## Procollagen galactosyltransferase 2 (Colgalt2), Mus musculus [Q6NVG7]

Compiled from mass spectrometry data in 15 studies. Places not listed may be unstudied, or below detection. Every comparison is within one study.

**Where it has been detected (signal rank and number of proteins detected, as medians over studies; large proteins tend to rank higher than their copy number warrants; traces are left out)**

glomeruli | #2600 of 9700 (1 study)
spinal cord stem cell cultures | #2800 of 7700 (1 study)
glomerulus | #2800 of 6300 (3 studies, 1400 to 3100)
glomerular endothelial cells | #2300 of 4000 (1 study)
dorsal root ganglion | #3600 of 7900 (3 studies, 2900 to 4200)
nucleus pulposus | #2700 of 4300 (1 study)
ovary | #3800 of 6900 (2 studies, 3600 to 4100)
heart | #3400 of 4800 (1 study)
lung | #4800 of 8200 (2 studies, 4500 to 5100)
kidney glomerulus | #5800 of 8800 (1 study)

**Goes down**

bleomycin-induced fibrosis at day 28 vs healthy day 0 — lung tissue of mice — 1.6x (n=4)

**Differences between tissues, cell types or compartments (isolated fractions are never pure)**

dorsal spinal cord vs dorsal root ganglia — Mus musculus — quantified only in DRG (n=6)
cranial vs spinal motor neurons, both untreated at 0 h — Mus musculus — 1.9x higher (n=2)
mesangial cells vs endothelial cells — Mus musculus — quantified only in endothelial (n=5)